**Cer 18:0;O2/18:0**

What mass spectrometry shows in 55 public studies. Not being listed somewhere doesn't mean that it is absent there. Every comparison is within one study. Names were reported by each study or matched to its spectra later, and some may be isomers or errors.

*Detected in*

* liver (Mus musculus) | 6 studies
* blood plasma (Homo sapiens) | 5 studies
* blood plasma (Mus musculus) | 5 studies
* blood serum (Homo sapiens) | 2 studies
* MIA PaCa-2 cells (Homo sapiens) | 2 studies
* ear skin (Mus musculus) | 2 studies
* feces (Mus musculus) | 2 studies
* blood serum (Mus musculus) | 2 studies
* bone marrow-derived macrophages (Mus musculus) | 2 studies
* basal ganglia (Mus musculus) | 2 studies
* medulla (Mus musculus) | 2 studies
* midbrain (Mus musculus) | 2 studies
* pons (Mus musculus) | 2 studies
* thalamus (Mus musculus) | 2 studies
* liver tumor (Mus musculus) | 2 studies
* lung (Mus musculus) | 2 studies
* blood serum (Bos taurus) | 1 study
* whole body (Haemonchus contortus) | 1 study
* dried blood spots (Homo sapiens) | 1 study
* Huh7 cells (Homo sapiens) | 1 study
* liver (Homo sapiens) | 1 study
* urine (Homo sapiens) | 1 study
* melanoma xenograft tumor (Homo sapiens with Mus musculus) | 1 study
* esophagus (Homo sapiens) | 1 study
* Jurkat cells (Homo sapiens) | 1 study
* activated T cell blasts (Homo sapiens) | 1 study
* bone (Homo sapiens) | 1 study
* brain organoids (Homo sapiens) | 1 study
* intestinal lumen (Homo sapiens) | 1 study
* stool (Homo sapiens) | 1 study
* aortic valve (Homo sapiens) | 1 study
* feces (Homo sapiens) | 1 study
* T3M4 cells (Homo sapiens) | 1 study
* dorsolateral prefrontal cortex (Homo sapiens) | 1 study
* HT-1080 cells (Homo sapiens) | 1 study
* brain (Mesocricetus auratus) | 1 study
* adrenal gland (Mus musculus) | 1 study
* brain (Mus musculus) | 1 study
* brown adipose tissue (Mus musculus) | 1 study
* skeletal muscle (Mus musculus) | 1 study
* spinal cord (Mus musculus) | 1 study
* heart (Mus musculus) | 1 study
* RAW264.7 cells (Mus musculus) | 1 study
* cerebral cortex (Mus musculus) | 1 study
* cerebellum (Mus musculus) | 1 study
* hippocampus (Mus musculus) | 1 study
* hypothalamus (Mus musculus) | 1 study
* olfactory bulb (Mus musculus) | 1 study
* blood serum (Mus musculus with Toxoplasma gondii) | 1 study
* lung (Mus musculus with Mycobacterium tuberculosis) | 1 study
* adipose tissue (Mus musculus) | 1 study
* inguinal adipose tissue (Mus musculus) | 1 study
* perigonadal adipose tissue (Mus musculus) | 1 study
* retina (Mus musculus) | 1 study
* choroid/RPE (Mus musculus) | 1 study
* paw skin (Mus musculus) | 1 study
* heart ventricle (Mus musculus) | 1 study

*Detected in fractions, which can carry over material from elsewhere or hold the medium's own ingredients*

* adipocyte and ovarian cancer co-culture, culture medium (Homo sapiens) | 1 study
* SH-SY5Y cells, endolysosomes (Homo sapiens) | 1 study
* spinal cord, myelin (Mus musculus) | 1 study
* RAW264.7 cells, dense microsomes (Mus musculus) | 1 study
* RAW264.7 cells, mitochondria (Mus musculus) | 1 study
* RAW264.7 cells, nucleus (Mus musculus) | 1 study
* RAW264.7 cells, plasma membrane (Mus musculus) | 1 study
* skeletal muscle, mitochondria (Mus musculus) | 1 study

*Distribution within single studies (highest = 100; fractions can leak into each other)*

* Mus musculus: hypothalamus 100, hippocampus 96, cerebral cortex 76, midbrain 65, down to medulla 41

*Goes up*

* tricuspid aortic valve tissue from female patients with fibro-calcific aortic valve disease | calcific vs mildly diseased section | 3.1× (n=6)
* serum of adult male C57BL/6 mice | deoxycholic acid in drinking water vs plain water, both on chow diet | 1.5× (n=11)
* serum of adult male C57BL/6 mice | high-fat diet vs chow diet, both with plain water | 2.8× (n=11)
* bone marrow-derived macrophages from C57BL/6J mice | TLR2 ligand (48 h) vs untreated | 2.3× (n=4)
* bone marrow-derived macrophages from C57BL/6J mice | TLR9 ligand (48 h) vs untreated | 1.5× (n=4)
* human HCT 116 colorectal cancer spheroids | cerulenin (IC50, 48 h) vs control | 8.4× (n=5)
* hepatocellular carcinoma tumor tissue of adult male C57BL/6N mice vs liver of adult male C57BL/6N mice | tumor vs adjacent liver, high fat diet with diethylnitrosamine | 6.3× (n=4)
* thioglycollate-elicited peritoneal macrophages of male mice | Ldlr knockout vs wild type, both on high cholesterol/high fat diet | 1.6× (n=9)

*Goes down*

* ear skin of 8-10 week old male C57BL/6J mice | Fads2 knockout vs wild type | 2× (n=3)
* esophageal biopsy tissue from patients | esophageal adenocarcinoma vs healthy normal esophagus | 8.7× (n=10)

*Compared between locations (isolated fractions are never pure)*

* brain regions of 92-week-old wild-type C57BL/6N mice | olfactory bulb vs cerebral cortex | 1.7× lower (n=15)